SCO4228 Phosphate-specific transport system accessory protein PhoU, Streptomyces coelicolor

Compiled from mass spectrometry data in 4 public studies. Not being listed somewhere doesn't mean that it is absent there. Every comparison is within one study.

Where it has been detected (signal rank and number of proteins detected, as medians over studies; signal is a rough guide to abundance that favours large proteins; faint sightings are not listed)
cultured cells [rank 410 of 1900 (4 studies, 110 to 610)]

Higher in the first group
mycelium of Streptomyces coelicolor M145 from batch fermentations; 41 h vs 29 h after inoculation (after vs before phosphate depletion): 12-fold (n=3)
mycelium of Streptomyces coelicolor M1152 from batch fermentations; 65 h vs 33 h after inoculation (after vs before phosphate depletion): 5.5-fold (n=3)
mycelium of Streptomyces coelicolor M1152 from batch fermentations vs mycelium of Streptomyces coelicolor M145 from batch fermentations; M1152 vs M145 at 33 h after inoculation: 2.3-fold (n=3)

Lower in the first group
Streptomyces coelicolor colonies grown on SFM agar; strain 2H1I vs wild type: 4.1-fold (n=3)
Streptomyces coelicolor colonies grown on SFM agar; strain 9H1A vs wild type: 4-fold (n=3)